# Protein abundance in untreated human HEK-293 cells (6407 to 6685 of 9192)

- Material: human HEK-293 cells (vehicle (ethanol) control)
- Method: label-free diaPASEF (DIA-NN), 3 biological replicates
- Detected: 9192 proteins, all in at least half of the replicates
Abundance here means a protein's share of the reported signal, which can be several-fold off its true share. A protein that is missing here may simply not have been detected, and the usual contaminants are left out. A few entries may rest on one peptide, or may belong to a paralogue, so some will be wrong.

Gene	Protein name	Share (ppm)
MSL1	Male-specific lethal 1 homolog	16
SNAPC2	snRNA-activating protein complex subunit 2	16
MARK1	Serine/threonine-protein kinase MARK1	16
PTOV1	Prostate tumor-overexpressed gene 1 protein	16
GHDC	GH3 domain-containing protein	16
RBMS2	RNA-binding motif, single-stranded-interacting protein 2	16
GPR108	Protein GPR108	16
VGLL4	Transcription cofactor vestigial-like protein 4	16
CPEB4	Cytoplasmic polyadenylation element-binding protein 4	16
PLXNA1	Plexin-A1	16
CEP83	Centrosomal protein of 83 kDa	16
TASOR2	Protein TASOR 2	16
DGCR6	Protein DGCR6	16
TEC	Tyrosine-protein kinase Tec	16
LRRC3	Leucine-rich repeat-containing protein 3	16
UBR3	E3 ubiquitin-protein ligase UBR3	16
ORMDL2	ORM1-like protein 2	16
EVI5L	EVI5-like protein	16
CROT	Peroxisomal carnitine O-octanoyltransferase	16
SCML1	Sex comb on midleg-like protein 1	16
ERCC8	DNA excision repair protein ERCC-8	16
RXRB	Retinoic acid receptor RXR-beta	16
ZNF217	Zinc finger protein 217	16
ARL5B	ADP-ribosylation factor-like protein 5B	16
DPH3	Diphthamide biosynthesis protein 3	16
ABHD17B	Alpha/beta hydrolase domain-containing protein 17B	16
TMEM168	Transmembrane protein 168	16
PARP12	Protein mono-ADP-ribosyltransferase PARP12	16
NOS1AP	Carboxyl-terminal PDZ ligand of neuronal nitric oxide synthase protein	16
AKAP10	A-kinase anchor protein 10, mitochondrial	16
RCOR2	REST corepressor 2	16
ISCA1	Iron-sulfur cluster assembly 1 homolog, mitochondrial	16
ZFAND3	AN1-type zinc finger protein 3	16
STIM2	Stromal interaction molecule 2	16
KDM5A	Lysine-specific demethylase 5A	16
SS18L2	SS18-like protein 2	16
E2F4	Transcription factor E2F4	16
CLDND1	Claudin domain-containing protein 1	16
C15orf39	Uncharacterized protein C15orf39	16
RBM20	RNA-binding protein 20	16
ELMO1	Engulfment and cell motility protein 1	16
IRAK4	Interleukin-1 receptor-associated kinase 4	16
ATF7	Cyclic AMP-dependent transcription factor ATF-7	16
COLGALT2	Procollagen galactosyltransferase 2	16
KIAA1671	Uncharacterized protein KIAA1671	16
LMCD1	LIM and cysteine-rich domains protein 1	16
AGAP1	Arf-GAP with GTPase, ANK repeat and PH domain-containing protein 1	16
SLC25A15	Mitochondrial ornithine transporter 1	16
WDR45	WD repeat domain phosphoinositide-interacting protein 4	16
MEF2D	Myocyte-specific enhancer factor 2D	16
AMMECR1L	AMMECR1-like protein	16
TMUB1	Transmembrane and ubiquitin-like domain-containing protein 1	16
KLF16	Krueppel-like factor 16	16
SLC39A10	Zinc transporter ZIP10	16
TIFA	TRAF-interacting protein with FHA domain-containing protein A	16
CLMN	Calmin	16
PKN3	Serine/threonine-protein kinase N3	16
SNX15	Sorting nexin-15	16
ACP6	Lysophosphatidic acid phosphatase type 6	16
SGPP1	Sphingosine-1-phosphate phosphatase 1	16
USP33	Ubiquitin carboxyl-terminal hydrolase 33	16
ST7	Suppressor of tumorigenicity 7 protein	16
KLHDC10	Kelch domain-containing protein 10	16
ZNF362	Zinc finger protein 362	16
NAA80	N-alpha-acetyltransferase 80	16
MCUB	Calcium uniporter regulatory subunit MCUb, mitochondrial	16
MFSD8	Major facilitator superfamily domain-containing protein 8	16
EMSY	BRCA2-interacting transcriptional repressor EMSY	16
EPHX2	Bifunctional epoxide hydrolase 2	16
RAB3A	Ras-related protein Rab-3A	16
ATP9A	Probable phospholipid-transporting ATPase IIA	16
PCGF1	Polycomb group RING finger protein 1	16
PPP3CC	Serine/threonine-protein phosphatase 2B catalytic subunit gamma isoform	16
GRB14	Growth factor receptor-bound protein 14	16
TUBE1	Tubulin epsilon chain	16
RNPC3	RNA-binding region-containing protein 3	16
ZFP64	Zinc finger protein 64	16
ARHGAP10	Rho GTPase-activating protein 10	16
CNTN1	Contactin-1	16
N4BP1	NEDD4-binding protein 1	16
AXIN1	Axin-1	16
FAM9B	Protein FAM9B	16
PAG1	Phosphoprotein associated with glycosphingolipid-enriched microdomains 1	16
ATP7A	Copper-transporting ATPase 1	16
COLEC12	Collectin-12	16
PEX13	Peroxisomal membrane protein PEX13	16
SMYD2	N-lysine methyltransferase SMYD2	16
EIF4E3	Eukaryotic translation initiation factor 4E type 3	16
EEPD1	Endonuclease/exonuclease/phosphatase family domain-containing protein 1	16
EIF2AK1	Eukaryotic translation initiation factor 2-alpha kinase 1	16
RAD9A	Cell cycle checkpoint control protein RAD9A	16
TBX3	T-box transcription factor TBX3	16
PLEKHO2	Pleckstrin homology domain-containing family O member 2	16
MRPL34	Large ribosomal subunit protein bL34m	16
ECHDC2	Enoyl-CoA hydratase domain-containing protein 2, mitochondrial	16
FAM168A	Protein FAM168A	16
SLC25A36	Solute carrier family 25 member 36	16
ARAP3	Arf-GAP with Rho-GAP domain, ANK repeat and PH domain-containing protein 3	16
ANKRD10	Ankyrin repeat domain-containing protein 10	16
AKR1C3	Aldo-keto reductase family 1 member C3	16
ITGB5	Integrin beta-5	15
SH3RF1	E3 ubiquitin-protein ligase SH3RF1	15
ZNF185	Zinc finger protein 185	15
CERS4	Ceramide synthase 4	15
ICE1	Little elongation complex subunit 1	15
SLAIN2	SLAIN motif-containing protein 2	15
NOMO1	BOS complex subunit NOMO1	15
NCOA6	Nuclear receptor coactivator 6	15
MITD1	MIT domain-containing protein 1	15
OTUD7B	OTU domain-containing protein 7B	15
ZRANB1	Ubiquitin thioesterase ZRANB1	15
RDH13	Retinol dehydrogenase 13	15
LRRC8E	Volume-regulated anion channel subunit LRRC8E	15
USP37	Ubiquitin carboxyl-terminal hydrolase 37	15
MTMR3	Phosphatidylinositol-3,5-bisphosphate 3-phosphatase MTMR3	15
ANKRD46	Ankyrin repeat domain-containing protein 46	15
RBM23	Probable RNA-binding protein 23	15
HELZ2	3'-5' exoribonuclease HELZ2	15
FANCG	Fanconi anemia group G protein	15
SP9	Transcription factor Sp9	15
ATF6	Cyclic AMP-dependent transcription factor ATF-6 alpha	15
TNRC6A	Trinucleotide repeat-containing gene 6A protein	15
FOXRED2	FAD-dependent oxidoreductase domain-containing protein 2	15
ACAD8	Isobutyryl-CoA dehydrogenase, mitochondrial	15
CCNDBP1	Cyclin-D1-binding protein 1	15
SUPT20H	Transcription factor SPT20 homolog	15
GPC3	Glypican-3	15
NFATC4	Nuclear factor of activated T-cells, cytoplasmic 4	15
PIP5K1C	Phosphatidylinositol 4-phosphate 5-kinase type-1 gamma	15
HECTD4	Probable E3 ubiquitin-protein ligase HECTD4	15
EPHA7	Ephrin type-A receptor 7	15
TTC12	Tetratricopeptide repeat protein 12	15
PPP3CB	Serine/threonine-protein phosphatase 2B catalytic subunit beta isoform	15
ZFYVE21	Zinc finger FYVE domain-containing protein 21	15
NET1	Neuroepithelial cell-transforming gene 1 protein	15
TBKBP1	TANK-binding kinase 1-binding protein 1	15
KLHL25	Kelch-like protein 25	15
COX18	Cytochrome c oxidase assembly protein COX18, mitochondrial	15
CLK3	Dual specificity protein kinase CLK3	15
SAC3D1	SAC3 domain-containing protein 1	15
GPR180	Integral membrane protein GPR180	15
NSD1	Histone-lysine N-methyltransferase, H3 lysine-36 specific	15
FAM193A	Protein FAM193A	15
C1GALT1	Glycoprotein-N-acetylgalactosamine 3-beta-galactosyltransferase 1	15
FAM76B	Protein FAM76B	15
ETV4	ETS translocation variant 4	15
CTNNBIP1	Beta-catenin-interacting protein 1	15
SLC20A1	Sodium-dependent phosphate transporter 1	15
EHD3	EH domain-containing protein 3	15
APOBEC3F	DNA dC->dU-editing enzyme APOBEC-3F	15
MLYCD	Malonyl-CoA decarboxylase, mitochondrial	15
SLC4A7	Sodium bicarbonate cotransporter 3	15
ASIC1	Acid-sensing ion channel 1	15
PARD6G	Partitioning defective 6 homolog gamma	15
TLK1	Serine/threonine-protein kinase tousled-like 1	15
PEAK1	Inactive tyrosine-protein kinase PEAK1	15
DTWD2	tRNA-uridine aminocarboxypropyltransferase 2	15
SERPINB9	Serpin B9	15
ZNF507	Zinc finger protein 507	15
FBXO38	F-box only protein 38	15
REEP3	Receptor expression-enhancing protein 3	15
NPHP1	Nephrocystin-1	15
MBD2	Methyl-CpG-binding domain protein 2	15
SAMD11	Sterile alpha motif domain-containing protein 11	15
CHD6	Chromodomain-helicase-DNA-binding protein 6	15
DNAL1	Dynein axonemal light chain 1	15
RPP21	Ribonuclease P protein subunit p21	15
RUNDC1	RUN domain-containing protein 1	15
THNSL1	Threonine synthase-like 1	15
GPRIN1	G protein-regulated inducer of neurite outgrowth 1	15
GDPGP1	GDP-D-glucose phosphorylase 1	15
PPP1R13L	RelA-associated inhibitor	15
MVB12B	Multivesicular body subunit 12B	15
DOK1	Docking protein 1	15
ADSS1	Adenylosuccinate synthetase isozyme 1	15
ULBP3	UL16-binding protein 3	15
BRPF3	Bromodomain and PHD finger-containing protein 3	15
CHCHD4	Mitochondrial intermembrane space import and assembly protein 40	15
SLC35B3	Adenosine 3'-phospho 5'-phosphosulfate transporter 2	15
SVBP	Small vasohibin-binding protein	15
RAI1	Retinoic acid-induced protein 1	15
AP3S2	AP-3 complex subunit sigma-2	15
RHOB	Rho-related GTP-binding protein RhoB	15
FAM120C	Constitutive coactivator of PPAR-gamma-like protein 2	15
TAF11	Transcription initiation factor TFIID subunit 11	15
SAP30L	Histone deacetylase complex subunit SAP30L	15
TSPAN13	Tetraspanin-13	15
NEK3	Serine/threonine-protein kinase Nek3	15
GDE1	Glycerophosphodiester phosphodiesterase 1	15
NRDE2	Nuclear exosome regulator NRDE2	15
ZFYVE9	Zinc finger FYVE domain-containing protein 9	15
KCMF1	E3 ubiquitin-protein ligase KCMF1	15
ELF1	ETS-related transcription factor Elf-1	15
TRAPPC10	Trafficking protein particle complex subunit 10	15
TIMM17A	Mitochondrial import inner membrane translocase subunit Tim17-A	15
ZNF195	Zinc finger protein 195	15
ARHGEF26	Rho guanine nucleotide exchange factor 26	15
FBXO17	F-box only protein 17	15
NKIRAS1	NF-kappa-B inhibitor-interacting Ras-like protein 1	15
HOXB8	Homeobox protein Hox-B8	15
SLC25A25	Mitochondrial adenyl nucleotide antiporter SLC25A25	15
ZC4H2	Zinc finger C4H2 domain-containing protein	15
ZFYVE19	Abscission/NoCut checkpoint regulator	15
NRCAM	Neuronal cell adhesion molecule	15
TBC1D8B	TBC1 domain family member 8B	15
SLC39A11	Zinc transporter ZIP11	15
PPFIA3	Liprin-alpha-3	15
KIRREL1	Kin of IRRE-like protein 1	15
GATA4	Transcription factor GATA-4	15
CLK4	Dual specificity protein kinase CLK4	15
CENPX	Centromere protein X	15
RAB11FIP2	Rab11 family-interacting protein 2	15
NR2C2	Nuclear receptor subfamily 2 group C member 2	15
WDR20	WD repeat-containing protein 20	15
CHRNA5	Neuronal acetylcholine receptor subunit alpha-5	15
ADAM15	Disintegrin and metalloproteinase domain-containing protein 15	15
ZNF580	Zinc finger protein 580	15
LETMD1	LETM1 domain-containing protein 1	15
TRAF3IP1	TRAF3-interacting protein 1	15
ASAP2	Arf-GAP with SH3 domain, ANK repeat and PH domain-containing protein 2	15
SMURF2	E3 ubiquitin-protein ligase SMURF2	15
CPLX1	Complexin-1	15
ATG4A	Cysteine protease ATG4A	15
ABHD16A	Phosphatidylserine lipase ABHD16A	15
SLC1A1	Excitatory amino acid transporter 3	15
PARS2	Probable proline--tRNA ligase, mitochondrial	15
RBPMS	RNA-binding protein with multiple splicing	15
CELSR1	Cadherin EGF LAG seven-pass G-type receptor 1	15
KIFAP3	Kinesin-associated protein 3	15
TSPAN15	Tetraspanin-15	15
SYNJ1	Synaptojanin-1	15
SORL1	Sortilin-related receptor	15
PHYHD1	Phytanoyl-CoA dioxygenase domain-containing protein 1	15
IKZF5	Zinc finger protein Pegasus	15
TP53I11	Tumor protein p53-inducible protein 11	15
TMEM237	Transmembrane protein 237	15
TMEM243	Transmembrane protein 243	15
SLC16A10	Monocarboxylate transporter 10	15
KBTBD6	Kelch repeat and BTB domain-containing protein 6	15
EFHD1	EF-hand domain-containing protein D1	15
AP5B1	AP-5 complex subunit beta-1	15
NISCH	Nischarin	15
WHR1	Winged helix repair factor 1	15
TXNRD3	Thioredoxin reductase 3	15
Q6ZSR9	Uncharacterized protein FLJ45252	15
ARMC5	Armadillo repeat-containing protein 5	15
CHPF	Chondroitin sulfate synthase 2	15
GULP1	PTB domain-containing engulfment adapter protein 1	15
MT-CO1	Cytochrome c oxidase subunit 1	15
FHIT	Bis(5'-adenosyl)-triphosphatase	15
VPS8	Vacuolar protein sorting-associated protein 8 homolog	15
CALCOCO1	Calcium-binding and coiled-coil domain-containing protein 1	15
SLC35F2	Solute carrier family 35 member F2	15
ACOX3	Peroxisomal acyl-coenzyme A oxidase 3	15
UPRT	Uracil phosphoribosyltransferase homolog	15
B4GALT3	Beta-1,4-galactosyltransferase 3	15
SLC7A6OS	Probable RNA polymerase II nuclear localization protein SLC7A6OS	15
ZFP37	Zinc finger protein 37 homolog	15
UXS1	UDP-glucuronic acid decarboxylase 1	15
COBLL1	Cordon-bleu protein-like 1	15
DLG5	Disks large homolog 5	15
CLU	Clusterin	15
ZBED4	Zinc finger BED domain-containing protein 4	15
PRKD3	Serine/threonine-protein kinase D3	15
CDR2L	Cerebellar degeneration-related protein 2-like	15
KAZN	Kazrin	15
CTIF	CBP80/20-dependent translation initiation factor	15
BTG3	Protein BTG3	15
TTPAL	Alpha-tocopherol transfer protein-like	15
PIGU	GPI-anchor transamidase component PIGU	14
METTL9	Protein-L-histidine N-pros-methyltransferase	14
ANXA10	Annexin A10	14
KXD1	KxDL motif-containing protein 1	14
HDAC8	Histone deacetylase 8	14
SAMD9	Sterile alpha motif domain-containing protein 9	14
GCC1	GRIP and coiled-coil domain-containing protein 1	14
EXO1	Exonuclease 1	14
PCDHGC3	Protocadherin gamma-C3	14
ACYP2	Acylphosphatase-2	14